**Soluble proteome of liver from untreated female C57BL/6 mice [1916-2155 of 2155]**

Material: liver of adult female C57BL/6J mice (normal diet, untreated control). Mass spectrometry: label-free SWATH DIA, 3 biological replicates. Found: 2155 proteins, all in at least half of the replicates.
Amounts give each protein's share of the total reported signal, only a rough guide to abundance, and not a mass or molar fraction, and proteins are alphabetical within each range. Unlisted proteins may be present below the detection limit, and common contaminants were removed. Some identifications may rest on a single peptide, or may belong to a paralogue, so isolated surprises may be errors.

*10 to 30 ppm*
{"gene": "Asgr1", "protein": "Asialoglycoprotein receptor 1"}
{"gene": "Ciao2a", "protein": "Cytosolic iron-sulfur assembly component 2A"}
{"gene": "Ctrb1", "protein": "Chymotrypsinogen B"}
{"gene": "Farsa", "protein": "Phenylalanine--tRNA ligase alpha subunit"}
{"gene": "Gtf2a2", "protein": "Transcription initiation factor IIA subunit 2"}
{"gene": "Ifi204", "protein": "Interferon-activable protein 204"}
{"gene": "Mtarc2", "protein": "Mitochondrial amidoxime reducing component 2"}
{"gene": "Mtrfr", "protein": "Mitochondrial translation release factor in rescue"}
{"gene": "Q91Z58", "protein": "Uncharacterized protein C6orf132 homolog"}
{"gene": "Sdhaf2", "protein": "Succinate dehydrogenase assembly factor 2, mitochondrial"}
{"gene": "Wars1", "protein": "Tryptophan--tRNA ligase, cytoplasmic"}

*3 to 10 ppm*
{"gene_name": "Abat", "protein": "4-aminobutyrate aminotransferase, mitochondrial"}
{"gene_name": "Abhd10", "protein": "Palmitoyl-protein thioesterase ABHD10, mitochondrial"}
{"gene_name": "Abitram", "protein": "Protein Abitram"}
{"gene_name": "Acadvl", "protein": "Very long-chain specific acyl-CoA dehydrogenase, mitochondrial"}
{"gene_name": "Akr1b8", "protein": "Aldose reductase-related protein 2"}
{"gene_name": "Alkbh5", "protein": "RNA demethylase ALKBH5"}
{"gene_name": "Amy1", "protein": "Alpha-amylase 1"}
{"gene_name": "Anxa11", "protein": "Annexin A11"}
{"gene_name": "Ap2a2", "protein": "AP-2 complex subunit alpha-2"}
{"gene_name": "Apoc4", "protein": "Apolipoprotein C-IV"}
{"gene_name": "Apod", "protein": "Apolipoprotein D"}
{"gene_name": "Arid1a", "protein": "AT-rich interactive domain-containing protein 1A"}
{"gene_name": "Arl1", "protein": "ADP-ribosylation factor-like protein 1"}
{"gene_name": "Atp5f1c", "protein": "ATP synthase F(1) complex subunit gamma, mitochondrial"}
{"gene_name": "Bag1", "protein": "BAG family molecular chaperone regulator 1"}
{"gene_name": "Bag6", "protein": "Large proline-rich protein BAG6"}
{"gene_name": "Baiap2", "protein": "BAR/IMD domain-containing adapter protein 2"}
{"gene_name": "Bhmt2", "protein": "S-methylmethionine--homocysteine S-methyltransferase BHMT2"}
{"gene_name": "Bin1", "protein": "Myc box-dependent-interacting protein 1"}
{"gene_name": "C8b", "protein": "Complement component C8 beta chain"}
{"gene_name": "C9", "protein": "Complement component C9"}
{"gene_name": "Ca1", "protein": "Carbonic anhydrase 1"}
{"gene_name": "Capg", "protein": "Macrophage-capping protein"}
{"gene_name": "Cavin1", "protein": "Caveolae-associated protein 1"}
{"gene_name": "Ceacam1", "protein": "Cell adhesion molecule CEACAM1"}
{"gene_name": "Cenpv", "protein": "Centromere protein V"}
{"gene_name": "Ces1e", "protein": "Carboxylesterase 1E"}
{"gene_name": "Chia", "protein": "Acidic mammalian chitinase"}
{"gene_name": "Chlsn", "protein": "Cholesin"}
{"gene_name": "Chtop", "protein": "Chromatin target of PRMT1 protein"}
{"gene_name": "Ciao1", "protein": "Probable cytosolic iron-sulfur protein assembly protein CIAO1"}
{"gene_name": "Cisd1", "protein": "CDGSH iron-sulfur domain-containing protein 1"}
{"gene_name": "Clps", "protein": "Colipase"}
{"gene_name": "Clu", "protein": "Clusterin"}
{"gene_name": "Cpn1", "protein": "Carboxypeptidase N catalytic chain"}
{"gene_name": "Csf1r", "protein": "Macrophage colony-stimulating factor 1 receptor"}
{"gene_name": "Cyp3a11", "protein": "Cytochrome P450 3A11"}
{"gene_name": "Dcps", "protein": "m7GpppX diphosphatase"}
{"gene_name": "Ddb1", "protein": "DNA damage-binding protein 1"}
{"gene_name": "Derpc", "protein": "Decreased expression in renal and prostate cancer protein"}
{"gene_name": "Diaph1", "protein": "Protein diaphanous homolog 1"}
{"gene_name": "Drap1", "protein": "Dr1-associated corepressor"}
{"gene_name": "Eci1", "protein": "Enoyl-CoA delta isomerase 1, mitochondrial"}
{"gene_name": "Eif2ak2", "protein": "Interferon-induced, double-stranded RNA-activated protein kinase"}
{"gene_name": "Eif2b4", "protein": "Translation initiation factor eIF2B subunit delta"}
{"gene_name": "Emg1", "protein": "Ribosomal RNA small subunit methyltransferase NEP1"}
{"gene_name": "Epb41", "protein": "Protein 4.1"}
{"gene_name": "Eps8l2", "protein": "Epidermal growth factor receptor kinase substrate 8-like protein 2"}
{"gene_name": "Ero1a", "protein": "ERO1-like protein alpha"}
{"gene_name": "Esyt1", "protein": "Extended synaptotagmin-1"}
{"gene_name": "Exosc1", "protein": "Exosome complex component CSL4"}
{"gene_name": "F12", "protein": "Coagulation factor XII"}
{"gene_name": "F13a1", "protein": "Coagulation factor XIII A chain"}
{"gene_name": "F13b", "protein": "Coagulation factor XIII B chain"}
{"gene_name": "F9", "protein": "Coagulation factor IX"}
{"gene_name": "Fgd2", "protein": "FYVE, RhoGEF and PH domain-containing protein 2"}
{"gene_name": "Fhl1", "protein": "Four and a half LIM domains protein 1"}
{"gene_name": "Fkbp5", "protein": "Peptidyl-prolyl cis-trans isomerase FKBP5"}
{"gene_name": "Fyb1", "protein": "FYN-binding protein 1"}
{"gene_name": "Gab1", "protein": "GRB2-associated-binding protein 1"}
{"gene_name": "Gabarap", "protein": "Gamma-aminobutyric acid receptor-associated protein"}
{"gene_name": "Gcn1", "protein": "Stalled ribosome sensor GCN1"}
{"gene_name": "Gimd1", "protein": "GTPase IMAP family member GIMD1"}
{"gene_name": "Glrx2", "protein": "Glutaredoxin-2, mitochondrial"}
{"gene_name": "Gng12", "protein": "Guanine nucleotide-binding protein G(I)/G(S)/G(O) subunit gamma-12"}
{"gene_name": "Gngt2", "protein": "Guanine nucleotide-binding protein G(I)/G(S)/G(O) subunit gamma-T2"}
{"gene_name": "Gnl3", "protein": "Guanine nucleotide-binding protein-like 3"}
{"gene_name": "Gprin3", "protein": "G protein-regulated inducer of neurite outgrowth 3"}
{"gene_name": "Gpsm3", "protein": "G-protein-signaling modulator 3"}
{"gene_name": "Gtpbp10", "protein": "GTP-binding protein 10"}
{"gene_name": "Gys2", "protein": "Glycogen [starch] synthase, liver"}
{"gene_name": "H1-3", "protein": "Histone H1.3"}
{"gene_name": "H2-Ab1", "protein": "H-2 class II histocompatibility antigen, A beta chain"}
{"gene_name": "H6pd", "protein": "GDH/6PGL endoplasmic bifunctional protein"}
{"gene_name": "Hadha", "protein": "Trifunctional enzyme subunit alpha, mitochondrial"}
{"gene_name": "Hbs1l", "protein": "HBS1-like protein"}
{"gene_name": "Hnrnpll", "protein": "Heterogeneous nuclear ribonucleoprotein L-like"}
{"gene_name": "Hnrnpm", "protein": "Heterogeneous nuclear ribonucleoprotein M"}
{"gene_name": "Hspg2", "protein": "Basement membrane-specific heparan sulfate proteoglycan core protein"}
{"gene_name": "Idua", "protein": "Alpha-L-iduronidase"}
{"gene_name": "Ifi27l2b", "protein": "Interferon alpha-inducible protein 27-like protein 2B"}
{"gene_name": "Igfbp3", "protein": "Insulin-like growth factor-binding protein 3"}
{"gene_name": "Ighm", "protein": "Immunoglobulin heavy constant mu"}
{"gene_name": "Il16", "protein": "Pro-interleukin-16"}
{"gene_name": "Kiaa1671", "protein": "Uncharacterized protein KIAA1671"}
{"gene_name": "L3hypdh", "protein": "Trans-L-3-hydroxyproline dehydratase"}
{"gene_name": "Lcat", "protein": "Phosphatidylcholine-sterol acyltransferase"}
{"gene_name": "Lcp2", "protein": "Lymphocyte cytosolic protein 2"}
{"gene_name": "Lect2", "protein": "Leukocyte cell-derived chemotaxin-2"}
{"gene_name": "Lemd3", "protein": "Inner nuclear membrane protein Man1"}
{"gene_name": "Letm1", "protein": "Mitochondrial proton/calcium exchanger protein"}
{"gene_name": "Lgals3", "protein": "Galectin-3"}
{"gene_name": "Lmnb1", "protein": "Lamin-B1"}
{"gene_name": "Lrrc20", "protein": "Leucine-rich repeat-containing protein 20"}
{"gene_name": "Ltbp4", "protein": "Latent-transforming growth factor beta-binding protein 4"}
{"gene_name": "Maged1", "protein": "Melanoma-associated antigen D1"}
{"gene_name": "Magix", "protein": "PDZ domain-containing protein MAGIX"}
{"gene_name": "Map1lc3b", "protein": "Microtubule-associated protein 1 light chain 3 beta"}
{"gene_name": "Map7", "protein": "Ensconsin"}
{"gene_name": "Mapre1", "protein": "Microtubule-associated protein RP/EB family member 1"}
{"gene_name": "Matr3", "protein": "Matrin-3"}
{"gene_name": "Mcam", "protein": "Cell surface glycoprotein MUC18"}
{"gene_name": "Mcl1", "protein": "Induced myeloid leukemia cell differentiation protein Mcl-1 homolog"}
{"gene_name": "Mindy1", "protein": "Ubiquitin carboxyl-terminal hydrolase MINDY-1"}
{"gene_name": "Mmaa", "protein": "Methylmalonic aciduria type A homolog, mitochondrial"}
{"gene_name": "Morf4l2", "protein": "Mortality factor 4-like protein 2"}
{"gene_name": "Mrpl1", "protein": "Large ribosomal subunit protein uL1m"}
{"gene_name": "Mtus1", "protein": "Microtubule-associated tumor suppressor 1 homolog"}
{"gene_name": "Mug2", "protein": "Murinoglobulin-2"}
{"gene_name": "Mustn1", "protein": "Musculoskeletal embryonic nuclear protein 1"}
{"gene_name": "Myo18a", "protein": "Unconventional myosin-XVIIIa"}
{"gene_name": "Naa50", "protein": "N-alpha-acetyltransferase 50"}
{"gene_name": "Napg", "protein": "Gamma-soluble NSF attachment protein"}
{"gene_name": "Ncbp3", "protein": "Nuclear cap-binding protein subunit 3"}
{"gene_name": "Ndufa6", "protein": "NADH dehydrogenase [ubiquinone] 1 alpha subcomplex subunit 6"}
{"gene_name": "Nelfa", "protein": "Negative elongation factor A"}
{"gene_name": "Nfya", "protein": "Nuclear transcription factor Y subunit alpha"}
{"gene_name": "Nip7", "protein": "60S ribosome subunit biogenesis protein NIP7 homolog"}
{"gene_name": "Nufip2", "protein": "FMR1-interacting protein NUFIP2"}
{"gene_name": "Numa1", "protein": "Nuclear mitotic apparatus protein 1"}
{"gene_name": "P01654", "protein": "Ig kappa chain V-III region PC 2880/PC 1229"}
{"gene_name": "P01680", "protein": "Ig kappa chain V-IV region S107B"}
{"gene_name": "P01843", "protein": "Ig lambda-1 chain C region"}
{"gene_name": "P2rx4", "protein": "P2X purinoceptor 4"}
{"gene_name": "Pagr1a", "protein": "PAXIP1-associated glutamate-rich protein 1A"}
{"gene_name": "Pdcd4", "protein": "Programmed cell death protein 4"}
{"gene_name": "Pdhb", "protein": "Pyruvate dehydrogenase E1 component subunit beta, mitochondrial"}
{"gene_name": "Phactr4", "protein": "Phosphatase and actin regulator 4"}
{"gene_name": "Phax", "protein": "Phosphorylated adapter RNA export protein"}
{"gene_name": "Pkp1", "protein": "Plakophilin-1"}
{"gene_name": "Plekho2", "protein": "Pleckstrin homology domain-containing family O member 2"}
{"gene_name": "Plin3", "protein": "Perilipin-3"}
{"gene_name": "Pm20d2", "protein": "Xaa-Arg dipeptidase"}
{"gene_name": "Pnpla8", "protein": "Calcium-independent phospholipase A2-gamma"}
{"gene_name": "Poldip3", "protein": "Polymerase delta-interacting protein 3"}
{"gene_name": "Polr2e", "protein": "DNA-directed RNA polymerases I, II, and III subunit RPABC1"}
{"gene_name": "Polr2i", "protein": "DNA-directed RNA polymerase II subunit RPB9"}
{"gene_name": "Ppil4", "protein": "Peptidyl-prolyl cis-trans isomerase-like 4"}
{"gene_name": "Ppp1r14b", "protein": "Protein phosphatase 1 regulatory subunit 14B"}
{"gene_name": "Ppp4r2", "protein": "Serine/threonine-protein phosphatase 4 regulatory subunit 2"}
{"gene_name": "Ppp4r3a", "protein": "Serine/threonine-protein phosphatase 4 regulatory subunit 3A"}
{"gene_name": "Ppp6r3", "protein": "Serine/threonine-protein phosphatase 6 regulatory subunit 3"}
{"gene_name": "Prkra", "protein": "Interferon-inducible double-stranded RNA-dependent protein kinase activator A"}
{"gene_name": "Proz", "protein": "Vitamin K-dependent protein Z"}
{"gene_name": "Psmc5", "protein": "26S proteasome regulatory subunit 8"}
{"gene_name": "Psmd2", "protein": "26S proteasome non-ATPase regulatory subunit 2"}
{"gene_name": "Psmd7", "protein": "26S proteasome non-ATPase regulatory subunit 7"}
{"gene_name": "Psme3", "protein": "Proteasome activator complex subunit 3"}
{"gene_name": "Psmg1", "protein": "Proteasome assembly chaperone 1"}
{"gene_name": "Psmg2", "protein": "Proteasome assembly chaperone 2"}
{"gene_name": "Ptpn12", "protein": "Tyrosine-protein phosphatase non-receptor type 12"}
{"gene_name": "Ptpn18", "protein": "Tyrosine-protein phosphatase non-receptor type 18"}
{"gene_name": "Q9D937", "protein": "Uncharacterized protein C11orf98 homolog"}
{"gene_name": "Qtrt1", "protein": "Queuine tRNA-ribosyltransferase catalytic subunit 1"}
{"gene_name": "Rab3d", "protein": "Ras-related protein Rab-3D"}
{"gene_name": "Rarres2", "protein": "Retinoic acid receptor responder protein 2"}
{"gene_name": "Rcn1", "protein": "Reticulocalbin-1"}
{"gene_name": "Rgs5", "protein": "Regulator of G-protein signaling 5"}
{"gene_name": "Rnf114", "protein": "E3 ubiquitin-protein ligase RNF114"}
{"gene_name": "Rnf213", "protein": "E3 ubiquitin-protein ligase RNF213"}
{"gene_name": "Rpl28", "protein": "Large ribosomal subunit protein eL28"}
{"gene_name": "Rplp0", "protein": "Large ribosomal subunit protein uL10"}
{"gene_name": "Rpp30", "protein": "Ribonuclease P protein subunit p30"}
{"gene_name": "Rsl1d1", "protein": "Ribosomal L1 domain-containing protein 1"}
{"gene_name": "Rsrc1", "protein": "Serine/Arginine-related protein 53"}
{"gene_name": "Rtn4", "protein": "Reticulon-4"}
{"gene_name": "Sap30bp", "protein": "SAP30-binding protein"}
{"gene_name": "Scamp3", "protein": "Secretory carrier-associated membrane protein 3"}
{"gene_name": "Serpina1e", "protein": "Alpha-1-antitrypsin 1-5"}
{"gene_name": "Serpinf2", "protein": "Alpha-2-antiplasmin"}
{"gene_name": "Slc10a1", "protein": "Hepatic sodium/bile acid cotransporter"}
{"gene_name": "Sltm", "protein": "SAFB-like transcription modulator"}
{"gene_name": "Smarce1", "protein": "SWI/SNF-related matrix-associated actin-dependent regulator of chromatin subfamily E member 1"}
{"gene_name": "Snrnp40", "protein": "U5 small nuclear ribonucleoprotein 40 kDa protein"}
{"gene_name": "Snx18", "protein": "Sorting nexin-18"}
{"gene_name": "Son", "protein": "Protein SON"}
{"gene_name": "Sparc", "protein": "SPARC"}
{"gene_name": "Stbd1", "protein": "Starch-binding domain-containing protein 1"}
{"gene_name": "Steep1", "protein": "STING ER exit protein"}
{"gene_name": "Stx7", "protein": "Syntaxin-7"}
{"gene_name": "Syap1", "protein": "Synapse-associated protein 1"}
{"gene_name": "Tagln", "protein": "Transgelin"}
{"gene_name": "Tgoln1", "protein": "Trans-Golgi network integral membrane protein 1"}
{"gene_name": "Thg1l", "protein": "Probable tRNA(His) guanylyltransferase"}
{"gene_name": "Tial1", "protein": "Nucleolysin TIAR"}
{"gene_name": "Tjp3", "protein": "Tight junction protein ZO-3"}
{"gene_name": "Tln1", "protein": "Talin-1"}
{"gene_name": "Tox4", "protein": "TOX high mobility group box family member 4"}
{"gene_name": "Trex1", "protein": "Three-prime repair exonuclease 1"}
{"gene_name": "Trip12", "protein": "E3 ubiquitin-protein ligase TRIP12"}
{"gene_name": "Trmt6", "protein": "tRNA (adenine(58)-N(1))-methyltransferase non-catalytic subunit TRM6"}
{"gene_name": "Tssc4", "protein": "U5 small nuclear ribonucleoprotein TSSC4"}
{"gene_name": "Twf1", "protein": "Twinfilin-1"}
{"gene_name": "Txlna", "protein": "Alpha-taxilin"}
{"gene_name": "U2af1", "protein": "Splicing factor U2AF 35 kDa subunit"}
{"gene_name": "Uap1l1", "protein": "UDP-N-acetylhexosamine pyrophosphorylase-like protein 1"}
{"gene_name": "Uba1", "protein": "Ubiquitin-like modifier-activating enzyme 1"}
{"gene_name": "Ubap2", "protein": "Ubiquitin-associated protein 2"}
{"gene_name": "Ube2k", "protein": "Ubiquitin-conjugating enzyme E2 K"}
{"gene_name": "Ubl4a", "protein": "Ubiquitin-like protein 4A"}
{"gene_name": "Uck1", "protein": "Uridine-cytidine kinase 1"}
{"gene_name": "Umod", "protein": "Uromodulin"}
{"gene_name": "Upf1", "protein": "Regulator of nonsense transcripts 1"}
{"gene_name": "Vapb", "protein": "Vesicle-associated membrane protein-associated protein B"}
{"gene_name": "Vwa5a", "protein": "von Willebrand factor A domain-containing protein 5A"}
{"gene_name": "Wdr33", "protein": "pre-mRNA 3' end processing protein WDR33"}
{"gene_name": "Ypel5", "protein": "Protein yippee-like 5"}
{"gene_name": "Zc3h11a", "protein": "Zinc finger CCCH domain-containing protein 11A"}
{"gene_name": "Zhx3", "protein": "Zinc fingers and homeoboxes protein 3"}
{"gene_name": "Znf330", "protein": "Zinc finger protein 330"}
{"gene_name": "Znf428", "protein": "Zinc finger protein 428"}
{"gene_name": "Znf593", "protein": "Zinc finger protein 593"}
{"gene_name": "Znf622", "protein": "Cytoplasmic 60S subunit biogenesis factor ZNF622"}

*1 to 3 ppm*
{"gene_name": "Arhgap17", "protein": "Rho GTPase-activating protein 17"}
{"gene_name": "Arpc1b", "protein": "Actin-related protein 2/3 complex subunit 1B"}
{"gene_name": "Clcc1", "protein": "Chloride channel CLIC-like protein 1"}
{"gene_name": "Dync1i2", "protein": "Cytoplasmic dynein 1 intermediate chain 2"}
{"gene_name": "Eif1b", "protein": "Eukaryotic translation initiation factor 1b"}
{"gene_name": "Esrp2", "protein": "Epithelial splicing regulatory protein 2"}
{"gene_name": "Fkbp7", "protein": "Peptidyl-prolyl cis-trans isomerase FKBP7"}
{"gene_name": "Kat7", "protein": "Histone acetyltransferase KAT7"}
{"gene_name": "Mybbp1a", "protein": "Myb-binding protein 1A"}
{"gene_name": "Pfkfb2", "protein": "6-phosphofructo-2-kinase/fructose-2,6-bisphosphatase 2"}
{"gene_name": "Rbm47", "protein": "RNA-binding protein 47"}
{"gene_name": "Sqstm1", "protein": "Sequestosome-1"}
{"gene_name": "Ttc32", "protein": "Tetratricopeptide repeat protein 32"}
{"gene_name": "U2surp", "protein": "U2 snRNP-associated SURP motif-containing protein"}
{"gene_name": "Usp9x", "protein": "Ubiquitin carboxyl-terminal hydrolase 9X"}
{"gene_name": "Znf830", "protein": "Zinc finger protein 830"}